## Sus scrofa XP_001927782.1 (polyadenylate-binding protein 1)

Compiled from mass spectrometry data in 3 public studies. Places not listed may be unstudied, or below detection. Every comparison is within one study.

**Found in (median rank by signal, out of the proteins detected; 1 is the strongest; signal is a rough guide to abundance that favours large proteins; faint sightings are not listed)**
  muscle satellite cells; rank 290 of 2700 (1 study)
  skeletal muscle (upper arm); rank 450 of 1600 (1 study)
  heart; rank 470 of 1700 (1 study)
  skeletal muscle (thigh); rank 470 of 1700 (1 study)
  skeletal muscle; rank 500 of 1800 (2 studies, 470 to 530)
  biceps femoris muscle; rank 550 of 910 (1 study)
  triceps brachii muscle; rank 560 of 950 (1 study)